# SRSF10 Serine and arginine rich splicing factor 10 in Equus caballus

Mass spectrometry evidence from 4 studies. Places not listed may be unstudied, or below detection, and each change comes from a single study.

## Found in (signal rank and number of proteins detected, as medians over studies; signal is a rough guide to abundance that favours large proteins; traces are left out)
  myofibroblasts	#1400 of 3200 (1 study)
  superficial digital flexor tendon	#1600 of 4600 (1 study)
  common digital extensor tendon	#1600 of 3800 (1 study)
  deep digital flexor tendon	#1800 of 3900 (1 study)
  endometrium	#1300 of 2000 (1 study)
  articular cartilage	#1800 of 3000 (1 study)